## Equus caballus SEC24D (SEC24 homolog D, COPII coat complex component)

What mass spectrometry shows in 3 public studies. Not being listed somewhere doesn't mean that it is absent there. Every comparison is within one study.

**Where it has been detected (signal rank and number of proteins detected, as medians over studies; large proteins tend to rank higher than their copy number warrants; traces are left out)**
myofibroblasts — rank 270 of 3200 (1 study)
articular cartilage — rank 1200 of 3000 (1 study)
common digital extensor tendon — rank 2500 of 3800 (1 study)
deep digital flexor tendon — rank 2700 of 3900 (1 study)
superficial digital flexor tendon — rank 3200 of 4600 (1 study)

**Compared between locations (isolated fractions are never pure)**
Equus caballus; superficial digital flexor tendon vs common digital extensor tendon: 1.5× lower (n=19)